Title: Small-molecule profile of human saliva from people without cystic fibrosis

Saliva was collected from people without cystic fibrosis, who served as the comparison group in a pilot study on whether the CFTR chloride and bicarbonate channel shapes the chemistry of salivary secretions. The extracts were chemically derivatized and analysed by gas chromatography–mass spectrometry, which favours small polar metabolites such as organic acids, amino acids, sugars and amines.

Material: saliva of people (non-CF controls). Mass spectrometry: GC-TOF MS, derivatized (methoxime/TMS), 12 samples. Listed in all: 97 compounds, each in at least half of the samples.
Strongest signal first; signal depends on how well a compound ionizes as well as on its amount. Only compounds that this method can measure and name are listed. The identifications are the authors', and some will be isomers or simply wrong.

rank,name
1,Lactic acid
2,Phosphate
3,Proline
4,Glycine
5,Succinic acid
6,Putrescine
7,Alanine
8,Pyroglutamic acid
9,Tyrosine
10,Uric acid
11,Ornithine
12,Lysine
13,Citric acid
14,Glycerol
15,Serine
16,Glucose
17,Valine
18,2-Hydroxypyridine
19,3-Hydroxybutyric acid
20,Urea
21,Leucine
22,Glutamine
23,Histidine
24,2-Hydroxybutyric acid
25,Benzoic acid
26,Taurine
27,N-Methylalanine
28,"2,3-Butanediol"
29,Isoleucine
30,Phenol
31,Glycolic acid
32,Shikimic acid
33,Arachidic acid
34,4-Hydroxypyridine
35,Heptadecanoic acid
36,Itaconic acid
37,Threonine
38,Malonic acid
39,2-Hydroxyglutaric acid
40,"1,5-Anhydroglucitol"
41,2-Pyrrolidinone
42,3-(4-Hydroxyphenyl)propionic acid
43,Asparagine
44,Uracil
45,Enolpyruvate
46,Cyclohexylamine
47,Glyceric acid
48,Maltotriose
49,3-Phosphoglyceric acid
50,Glucose 6-phosphate
51,Aspartic acid
52,Oleic acid
53,2-Oxoglutaric acid
54,Malic acid
55,N-Acetylgalactosamine
56,Pipecolic acid
57,beta-Alanine
58,Fumaric acid
59,Pelargonic acid
60,Hippuric acid
61,Methionine
62,Fructose
63,4-Hydroxyproline
64,Xylose
65,Spermidine
66,Arabitol
67,Palmitoleic acid
68,Behenic acid
69,Sucrose
70,Aminomalonic acid
71,Myristic acid
72,Pseudouridine
73,Uridine
74,Salicylic acid
75,Isothreonic acid
76,Ribitol
77,N-Acetylaspartic acid
78,N-Acetylhexosamine
79,Guanosine
80,6-Phosphogluconic acid
81,Capric acid
82,Glutaric acid
83,Arabinose
84,Pentadecanoic acid
85,Linoleic acid
86,Caffeic acid
87,Octadecanol
88,Cystine
89,3-Cyanoalanine
90,MG 18:0
91,Pinitol
92,UDP-N-acetylglucosamine
93,Melibiose
94,Catechol
95,UMP
96,Fructose 6-phosphate
97,Chlorogenic acid

Lactic acid, phosphate and the amino acids proline and glycine lead the list, alongside putrescine, ornithine and succinic acid, which fit the mix of host secretion and oral bacterial metabolism expected in saliva. Plant-derived compounds such as shikimic acid, pinitol and chlorogenic acid probably come from food rather than from the glands themselves.